== Enhancer of mRNA-decapping protein 4 (edc4) in Xenopus tropicalis ==

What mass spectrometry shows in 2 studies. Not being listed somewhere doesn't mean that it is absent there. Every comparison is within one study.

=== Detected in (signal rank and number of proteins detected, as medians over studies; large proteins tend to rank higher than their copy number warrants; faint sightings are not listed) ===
back skin; no. 190 of 2100 (1 study)
toe tip; no. 570 of 2300 (1 study)
toe tip with claw; no. 880 of 2100 (1 study)
embryo; no. 1100 of 1900 (1 study)

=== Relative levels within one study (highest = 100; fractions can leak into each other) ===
back skin 100, toe tip 21, toe tip with claw 11

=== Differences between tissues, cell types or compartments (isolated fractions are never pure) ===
clawless outer toe tips vs back skin, in Xenopus tropicalis: 4.8× lower (n=3)
clawed inner toe tips vs back skin, in Xenopus tropicalis: 7.9× lower (n=3)